**JAC1, J domain-containing protein required for chloroplast accumulation response 1 in Arabidopsis thaliana**

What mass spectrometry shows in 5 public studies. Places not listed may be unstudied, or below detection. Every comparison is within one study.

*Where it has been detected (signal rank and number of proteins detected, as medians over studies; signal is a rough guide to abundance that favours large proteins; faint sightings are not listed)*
seedling; rank 3500 of 6300 (3 studies, 2000 to 4400)

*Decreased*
Arabidopsis thaliana Col-0 plants; nitrogen starvation vs control with nitrogen: quantified only in control (n=4)
Arabidopsis thaliana plants; nitrogen starvation vs control with nitrogen, in atg7 knockout: quantified only in atg7 control (n=4)

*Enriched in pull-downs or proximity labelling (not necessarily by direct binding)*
streptavidin pull-downs from 5-day-old Arabidopsis thaliana whole seedlings; TurboID-YFP-LTI6b pull-down vs no-bait background control, in Col-0: quantified only in Col-0 LTI6b bait (n=3)
streptavidin pull-downs from 5-day-old Arabidopsis thaliana whole seedlings; TurboID-YFP-LTI6b pull-down vs no-bait background control, in cesa3je5: quantified only in je5 LTI6b bait (n=3)
streptavidin pull-downs from biotin-treated Col-0 seedlings expressing TurboID-YFP-LTI6b vs streptavidin pull-downs from biotin-treated Col-0 seedlings without TurboID construct; TurboID-YFP-LTI6b pull-down vs untagged Col-0 background: quantified only in LTI6b in Col-0 (n=3)